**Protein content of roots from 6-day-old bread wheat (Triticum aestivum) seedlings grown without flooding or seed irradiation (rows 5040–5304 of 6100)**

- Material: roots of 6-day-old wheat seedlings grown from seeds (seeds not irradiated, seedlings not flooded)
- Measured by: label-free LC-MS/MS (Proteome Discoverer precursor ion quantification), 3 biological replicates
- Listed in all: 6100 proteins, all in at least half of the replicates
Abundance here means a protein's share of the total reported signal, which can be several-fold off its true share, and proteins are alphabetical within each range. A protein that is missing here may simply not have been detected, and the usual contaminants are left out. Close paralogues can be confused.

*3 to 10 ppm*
id,accession,description
A0A3B5XZM9,A0A3B5XZM9,J domain-containing protein
A0A3B5Y3H0,A0A3B5Y3H0,Peptidase C14 caspase domain-containing protein
A0A3B5YW29,A0A3B5YW29,DNA polymerase epsilon catalytic subunit
A0A3B5ZZQ4,A0A3B5ZZQ4,MPN domain-containing protein
A0A3B6BZH1,A0A3B6BZH1,AAA domain-containing protein
A0A3B6CH89,A0A3B6CH89,Peroxidase
A0A3B6EDR0,A0A3B6EDR0,VHS domain-containing protein
A0A3B6EF21,A0A3B6EF21,"Gamma carbonic anhydrase 1, mitochondrial"
A0A3B6FMS6,A0A3B6FMS6,Pentacotripeptide-repeat region of PRORP domain-containing protein
A0A3B6H042,A0A3B6H042,Pentacotripeptide-repeat region of PRORP domain-containing protein
A0A3B6HR09,A0A3B6HR09,Gamma-interferon-inducible lysosomal thiol reductase
A0A3B6HRV4,A0A3B6HRV4,NAB domain-containing protein
A0A3B6HWW4,A0A3B6HWW4,CCR4-NOT transcription complex subunit 11
A0A3B6JJX6,A0A3B6JJX6,Nucleoporin Nup133/Nup155-like N-terminal domain-containing protein
A0A3B6JNC1,A0A3B6JNC1,"Probable glucan 1,3-alpha-glucosidase"
A0A3B6KCM5,A0A3B6KCM5,Sulfurtransferase
A0A3B6KEW5,A0A3B6KEW5,RING-type E3 ubiquitin transferase
A0A3B6KNZ6,A0A3B6KNZ6,Nuclear pore complex protein NUP1
A0A3B6KPR6,A0A3B6KPR6,Transcription elongation factor
A0A3B6LF93,A0A3B6LF93,Homeobox domain-containing protein
A0A3B6LI13,A0A3B6LI13,Homoserine dehydrogenase
A0A3B6LIF0,A0A3B6LIF0,Uncharacterized protein
A0A3B6LKX6,A0A3B6LKX6,Aspartokinase
A0A3B6LV31,A0A3B6LV31,rRNA N-glycosidase
A0A3B6MLR5,A0A3B6MLR5,"Phosphatidylinositol-3,4,5-trisphosphate 3-phosphatase"
A0A3B6MRY3,A0A3B6MRY3,Ubiquitin receptor RAD23
A0A3B6MV50,A0A3B6MV50,UDP-glucose 4-epimerase
A0A3B6NPE2,A0A3B6NPE2,Nuclear/nucleolar GTPase 2
A0A3B6NQV9,A0A3B6NQV9,Translocation protein SEC62
A0A3B6NT04,A0A3B6NT04,Uncharacterized protein
A0A3B6PQ29,A0A3B6PQ29,Gnk2-homologous domain-containing protein
A0A3B6QDV1,A0A3B6QDV1,Uncharacterized protein
A0A3B6S9B7,A0A3B6S9B7,Dirigent protein
A0A3B6TN56,A0A3B6TN56,Glycosyltransferase
A0A3B6TT11,A0A3B6TT11,EF-hand domain-containing protein
A0A3B6TZY6,A0A3B6TZY6,"1,4-alpha-glucan branching enzyme"
A0A3B6UBH3,A0A3B6UBH3,4-coumarate--CoA ligase
A0A3B6UC51,A0A3B6UC51,C2 domain-containing protein
cACO,D4NYD5,Cytosolic aconitase
CAMPLR22A2D_LOCUS1098,A0A2X0S151,"Genome assembly, chromosome: II"
CAMPLR22A2D_LOCUS1368,W5C5L5,O-phosphoserine phosphohydrolase
CAMPLR22A2D_LOCUS1446,W5BNF8,"Genome assembly, chromosome: II"
CAMPLR22A2D_LOCUS1864,A0A1D5UWL4,O-fucosyltransferase family protein
CAMPLR22A2D_LOCUS2176,A0A7H4LG28,"Genome assembly, chromosome: II"
CAMPLR22A2D_LOCUS4325,W5C657,"Genome assembly, chromosome: II"
CAMPLR22A2D_LOCUS433,A0A7H4LB54,"Genome assembly, chromosome: II"
Chi-A1,W5QKZ0,Chalcone-flavonone isomerase family protein
Gsp-1,Q84QI5,GSP-1 Grain Softness Protein
LOC101290585,A0A3B6MPA3,Uncharacterized protein
LOC101290610,A0A3B6C1C0,"4-hydroxy-7-methoxy-3-oxo-3,4-dihydro-2H-1,4-benzoxazin-2-yl glucosidebeta-D-glucosidase"
LOC123042028,A0A3B6CCM3,Peroxidase
LOC123043075,A0A3B6BWU8,Peptidyl-prolyl cis-trans isomerase
LOC123043880,A0A3B6C1A1,30S ribosomal protein S9
LOC123044250,A0A3B6C2N1,U2A'/phosphoprotein 32 family A C-terminal domain-containing protein
LOC123045455,A0A3B6C719,Deubiquitinating enzyme MINDY-3
LOC123045496,A0A3B6C7J4,Threonylcarbamoyladenosine tRNA methylthiotransferase
LOC123045764,A0A3B6C8J8,SWI/SNF complex subunit SWI3A
LOC123045780,A0A3B6C8S3,Protein-methionine-S-oxide reductase
LOC123047208,A0A3B6CFB6,MICOS complex subunit MIC60
LOC123047374,A0A3B5XYV1,Mediator of RNA polymerase II transcription subunit 16
LOC123047477,A0A3B6CJ14,Protein kinase domain-containing protein
LOC123047553,A0A3B6CHB9,Peroxidase
LOC123048294,A0A3B5XYT2,Monocopper oxidase-like protein SKU5
LOC123050235,A0A3B6DKT3,V-type proton ATPase subunit a
LOC123051063,A0A3B6D4S9,Cytochrome P450
LOC123051337,A0A3B5Y002,Protein kinase domain-containing protein
LOC123052184,A0A3B6DD34,Aldose 1-epimerase
LOC123052589,A0A3B6DEQ1,Uncharacterized protein
LOC123052809,A0A3B6DFE2,Small nuclear ribonucleoprotein-associated protein
LOC123053096,A0A3B6DGH2,PKS_ER domain-containing protein
LOC123053682,A0A3B6DJ07,Anaphase-promoting complex subunit 2
LOC123053810,A0A3B6DFB6,Uncharacterized protein
LOC123053945,A0A3B6DK36,MFS domain-containing protein
LOC123054284,A0A3B6DLN3,4-aminobutyrate--pyruvate transaminase
LOC123054679,A0A3B6DL03,AAA domain-containing protein
LOC123054693,A0A3B6DK56,Glycosyltransferase
LOC123057629,A0A3B6ED30,ABC transporter domain-containing protein
LOC123059752,A0A3B6U438,HDAC_interact domain-containing protein
LOC123059927,A0A3B6EAJ2,EF-hand domain-containing protein
LOC123060545,A0A3B6EDM6,Alba domain-containing protein
LOC123061273,A0A3B6EJB1,WD_REPEATS_REGION domain-containing protein
LOC123061488,A0A3B6EFW5,Pentacotripeptide-repeat region of PRORP domain-containing protein
LOC123062079,A0A3B6EIF6,PKS_ER domain-containing protein
LOC123062211,A0A3B6EM16,Dymeclin
LOC123062706,A0A3B6EMP8,Ataxin-2 C-terminal domain-containing protein
LOC123062796,A0A3B6ELX1,RRM domain-containing protein
LOC123062959,A0A3B6EQ19,Acyl-[acyl-carrier-protein] desaturase
LOC123063420,A0A3B5Y5D9,Vesicle-fusing ATPase
LOC123063526,A0A3B6ESY7,RING-type domain-containing protein
LOC123063583,A0A3B6ESJ7,Uncharacterized protein
LOC123063735,A0A3B6ETU6,Uncharacterized protein
LOC123064602,A0A3B5Y4U6,Phosphotransferase
LOC123068623,A0A3B5Y6T2,Negatively light-regulated protein
LOC123068651,A0A3B6EBS0,3-hydroxyacyl-CoA dehydrogenase
LOC123068952,A0A3B6FIX9,Glutaminyl-tRNA synthetase
LOC123069132,A0A3B6FJN7,Cell number regulator 8
LOC123069703,A0A3B6FLT8,Importin N-terminal domain-containing protein
LOC123070053,A0A3B5Y737,Protein-serine/threonine phosphatase
LOC123075290,A0A3B6H0S6,Glutathione S-transferase
LOC123076864,A0A3B6GPN9,Glycosyltransferase
LOC123077008,A0A3B6GQE7,Glutathione transferase
LOC123077417,A0A3B6GMC7,HTH myb-type domain-containing protein
LOC123077829,A0A3B6GQE4,CHCH domain-containing protein
LOC123077906,A0A3B6FJH0,K Homology domain-containing protein
LOC123078508,A0A3B6GW15,Peptidase A1 domain-containing protein
LOC123079906,A0A3B6GXL4,AB hydrolase-1 domain-containing protein
LOC123085101,A0A3B6HP86,Squalene monooxygenase
LOC123085117,A0A3B6HQQ5,Conserved oligomeric Golgi complex subunit 6
LOC123085173,A0A3B6HT87,"glucan endo-1,3-beta-D-glucosidase"
LOC123085468,A0A3B6HUD4,RRM domain-containing protein
LOC123085510,A0A3B6HQ57,Uncharacterized protein
LOC123085833,A0A3B6HRH2,MIF4G domain-containing protein
LOC123086013,A0A3B6HRW9,K Homology domain-containing protein
LOC123088145,W5ABI1,Small ribosomal subunit protein mS33
LOC123088192,A0A3B6RC57,Uncharacterized protein
LOC123090721,A0A3B6IN82,Tetratricopeptide repeat protein 38
LOC123090993,A0A3B6IKI9,Pept_C1 domain-containing protein
LOC123091964,A0A3B6IS05,RRM domain-containing protein
LOC123093618,A0A3B6IYU5,Uncharacterized protein
LOC123095649,A0A3B6JDH7,Uncharacterized protein
LOC123096049,A0A3B6JGM2,Polynucleotide adenylyltransferase
LOC123096103,A0A3B6JDN5,O-methyltransferase ZRP4
LOC123097006,A0A3B6JJL8,Eukaryotic translation initiation factor 3 subunit I
LOC123097510,A0A3B6JH74,RRM domain-containing protein
LOC123097767,A0A3B6JJ66,Pyruvate decarboxylase
LOC123098464,A0A3B6JMI5,BTB domain-containing protein
LOC123098531,A0A3B6JMS4,Beta-galactosidase
LOC123099207,A0A3B6U6N9,Uncharacterized protein
LOC123100360,W5EMA3,Uncharacterized protein
LOC123100751,A0A3B6U1U8,Peroxidase
LOC123100812,A0A3B6UA62,Uncharacterized protein
LOC123102077,A0A3B6KCQ0,Protein kinase domain-containing protein
LOC123102345,A0A3B6MLN0,t-SNARE coiled-coil homology domain-containing protein
LOC123103689,A0A3B6KGR7,Ubiquitin receptor RAD23
LOC123104449,A0A3B6KMI0,Cell division cycle 5-like protein
LOC123104649,A0A3B6KNI0,Phospholipase D
LOC123104868,A0A3B6KNX8,Uncharacterized protein
LOC123104903,A0A2P1DP54,Serine/threonine-protein phosphatase
LOC123105166,A0A3B6KQP7,Eukaryotic translation initiation factor 3 subunit C
LOC123105228,A0A3B5YR34,Phenylalanine ammonia-lyase
LOC123105658,A0A3B6KQK1,Dihydrolipoamide acetyltransferase component of pyruvate dehydrogenase complex
LOC123108160,A0A3B6KS53,Glycosyltransferase
LOC123108474,A0A3B6KSF6,Uncharacterized protein
LOC123110733,A0A3B6LFZ6,Calmodulin-binding protein MPCBP
LOC123111284,A0A3B6LJH8,Cytochrome b5 heme-binding domain-containing protein
LOC123111321,A0A3B6LI23,V-type proton ATPase subunit S1/VOA1 transmembrane domain-containing protein
LOC123111353,A0A3B6LJS0,EGF_CA domain-containing protein
LOC123111413,A0A3B6LIF4,Omp85 domain-containing protein
LOC123111455,A0A3B5YUE0,General transcription and DNA repair factor IIH helicase subunit XPD
LOC123111647,A0A3B6LL14,Ferrochelatase
LOC123112743,A0A3B6LQE3,Cell division cycle 5-like protein
LOC123112993,A0A3B6LQI4,LysM domain-containing protein
LOC123113081,A0A3B6LS76,Protein-serine/threonine phosphatase
LOC123113109,A0A3B6LSD4,Uncharacterized protein
LOC123113641,A0A3B5YU68,CYTOSOL_AP domain-containing protein
LOC123113869,A0A3B6LVR5,RRM domain-containing protein
LOC123113924,A0A3B6LW17,TRASH domain-containing protein
LOC123114033,A0A3B6LWP7,PfkB domain-containing protein
LOC123114139,A0A3B6LVW8,H(+)/Pi cotransporter
LOC123116692,A0A3B6LR86,L-gulonolactone oxidase
LOC123119004,A0A3B6MJ98,Uncharacterized protein
LOC123119472,A0A3B6MJW5,Glycosyltransferase 61 catalytic domain-containing protein
LOC123121495,A0A3B6MRG8,phospholipid:diacylglycerol acyltransferase
LOC123121962,A0A3B6MTU9,Proton pump-interactor 1
LOC123122686,A0A3B6MWY9,UBA domain-containing protein
LOC123122742,A0A3B6LT27,Protein kinase domain-containing protein
LOC123122768,A0A3B6MXM1,Deoxyhypusine synthase
LOC123123205,A0A3B5YW71,Malic enzyme
LOC123123662,A0A3B6N1I8,Ferredoxin
LOC123125730,A0A3B5YX52,Uncharacterized protein
LOC123126912,A0A3B5YY55,Phagocyte signaling-impaired protein
LOC123127234,A0A3B6NP89,Nuclear pore complex protein NUP205
LOC123128989,A0A3B5YXT6,Tocopherol cyclase
LOC123131902,A0A3B6NKF5,Glutamyl-tRNA synthetase
LOC123132174,A0A3B6NM00,IQ domain-containing protein IQM3
LOC123135434,A0A3B6PG68,Aspartate aminotransferase
LOC123136337,A0A3B6PKC6,DNA-directed RNA polymerase subunit
LOC123136671,A0A3B6PLM3,AAA domain-containing protein
LOC123137287,A0A3B6PK96,B30.2/SPRY domain-containing protein
LOC123138087,A0A3B6PRB6,SAM-dependent MTase TRM10-type domain-containing protein
LOC123138356,A0A3B6PSD9,Alpha-amylase
LOC123138448,A0A3B6PRG3,THO complex subunit 5B
LOC123138486,A0A3B6PQV0,Uncharacterized protein
LOC123141380,A0A3B5Z3K0,Cytochrome P450
LOC123144383,W5GEB7,Serine/threonine-protein phosphatase
LOC123144408,A0A3B6QDQ8,RRM domain-containing protein
LOC123144527,A0A3B6QE25,U1 small nuclear ribonucleoprotein C
LOC123144794,A0A3B6PNX5,hydroxycinnamoyl-CoA:5-hydroxyanthranilate N-hydroxycinnamoyltransferase
LOC123145317,A0A3B6QKB5,Peptidase A1 domain-containing protein
LOC123145439,A0A3B6QKU4,Nicastrin
LOC123146022,A0A3B6QKC9,PKS_ER domain-containing protein
LOC123146143,A0A3B6QKL4,Epimerase domain-containing protein
LOC123146240,A0A3B5Z5D0,ABC transporter domain-containing protein
LOC123147804,A0A3B6RH90,VIR_N domain-containing protein
LOC123148114,A0A3B6RMI0,3-hydroxyisobutyryl-CoA hydrolase
LOC123148701,A0A3B6R8N7,"Translation factor GUF1 homolog, mitochondrial"
LOC123148846,A0A3B6RPI6,DUF6598 domain-containing protein
LOC123148974,A0A3B6R927,PALP domain-containing protein
LOC123149566,A0A3B6RN88,Uncharacterized protein
LOC123151749,A0A3B6REU6,Uridine kinase
LOC123151937,A0A3B6REZ0,NTF2 domain-containing protein
LOC123155718,A0A3B6SDK6,CDK5RAP3-like protein
LOC123156206,A0A3B6SM44,Component of oligomeric Golgi complex 7
LOC123156812,A0A3B6SGP5,Centromere/kinetochore protein zw10 homolog
LOC123157230,A0A3B6SJ79,Malate dehydrogenase
LOC123159330,A0A3B6S9N8,galactinol--sucrose galactosyltransferase
LOC123160336,A0A3B6SHC6,Acyl-coenzyme A oxidase
LOC123162300,A0A3B5ZP33,Oxidored_FMN domain-containing protein
LOC123164756,A0A3B6THP6,Microtubule-associated protein MAP65-1a
LOC123164894,A0A3B6TR13,MORF/ORRM1/DAG-like MORF domain-containing protein
LOC123164927,A0A3B6TNR3,Centromere/kinetochore protein zw10 homolog
LOC123165578,A0A3B6THH5,RING-type E3 ubiquitin transferase
LOC123165700,A0A3B6TQE5,HIT domain-containing protein
LOC123165703,A0A3B6TAW9,Uncharacterized protein
LOC123165723,A0A3B6TVK1,Epimerase domain-containing protein
LOC123166081,A0A3B6T7F5,Protein transport protein sec16
LOC123168358,A0A3B6TKQ5,NAD(P)H dehydrogenase (quinone)
LOC123169374,A0A3B6TFH3,NAD(P)-bd_dom domain-containing protein
LOC123169733,A0A3B5ZXC3,Chitinase
LOC123172960,A0A3B6U6J2,t-SNARE coiled-coil homology domain-containing protein
LOC123180083,A0A3B5ZQ67,Cation_ATPase_N domain-containing protein
LOC123180355,A0A3B5ZPP6,Aspartic proteinase
LOC123180557,A0A3B5ZQV8,Serine/threonine-protein phosphatase
LOC123180755,A0A3B5ZSV7,DNA helicase
LOC123181118,A0A3B5XZD7,Pre-mRNA-processing protein 40C
LOC123181182,A0A3B5ZU86,J domain-containing protein
LOC123181412,A0A3B5ZVC2,Ornithine cyclodeaminase
LOC123181468,A0A3B5ZVJ3,J domain-containing protein
LOC123181615,A0A3B5ZUD7,Flavin-containing monooxygenase
LOC123181936,A0A3B5ZXC0,DLH domain-containing protein
LOC123182196,A0A3B5ZX55,PH domain-containing protein
LOC123182527,A0A3B5ZY49,1-acylglycerol-3-phosphate O-acyltransferase
LOC123182598,A0A3B6A063,N2227 domain-containing protein
LOC123182738,A0A0K1YXN8,Non-specific serine/threonine protein kinase
LOC123183129,A0A3B6A106,cobW domain-containing protein
LOC123183413,A0A3B6A2E9,Protein kinase domain-containing protein
LOC123184901,A0A3B6ATS0,Peroxidase
LOC123186470,A0A3B6B835,Sulfotransferase
LOC123187605,A0A3B6ASD2,Amylomaltase
LOC123187740,A0A3B6AUE0,Non-specific serine/threonine protein kinase
LOC123188497,A0A3B6AXG0,40S ribosomal protein S12
LOC123188534,A0A3B6AY64,Protein kinase domain-containing protein
LOC123189079,A0A3B6AZK0,Histone chaperone domain-containing protein
LOC123189533,A0A3B6B062,Aldo_ket_red domain-containing protein
LOC123190695,A0A3B6B6P8,Peroxidase
LOC123190811,A0A3B6B884,Bifunctional dihydrofolate reductase-thymidylate synthase
LOC123191271,A0A3B6U6Q6,Dolichyl-diphosphooligosaccharide--protein glycosyltransferase subunit 1
LOC542937,A0A3B6SG18,AAA domain-containing protein
LOC543301,B6Z278,Puroindoline b
LOC780602,Q1AN57,Mitochondrial L2 ribosomal protein
nir,B8YEL1,Ferredoxin-nitrite reductase
PDI4D,Q6JAB6,Protein disulfide isomerase
PHT1.4-D1,A0A0E3IDK3,H(+)/Pi cotransporter
PR4,Q9SQG8,Pathogenesis-related protein 4
pTIF,E6Y3A2,Putative translation initiation factor
TaXTH5,Q56TP0,Xyloglucan endotransglucosylase/hydrolase
TRAES_3BF003800030CFD_c1,A0A077RZ60,Factor of DNA methylation 1-5/IDN2 domain-containing protein
TRAES_3BF020200010CFD_c1,W5CWR9,Aldo_ket_red domain-containing protein
TRAES_3BF044200230CFD_c1,W5D1R5,Uncharacterized protein
TRAES_3BF058900050CFD_c1,A0A077RY89,WD_REPEATS_REGION domain-containing protein
TRAES_3BF116200100CFD_c1,A0A077RRL8,DNA-directed RNA polymerase subunit
TRAES_3BF116800010CFD_c1,A0A077S6R6,Uncharacterized protein
TRAES_3BF168400010CFD_c1,A0A077RU67,Uncharacterized protein
UBA3,P31252,Ubiquitin-activating enzyme E1 3
xi-IB,Q53IQ2,Xylanase inhibitor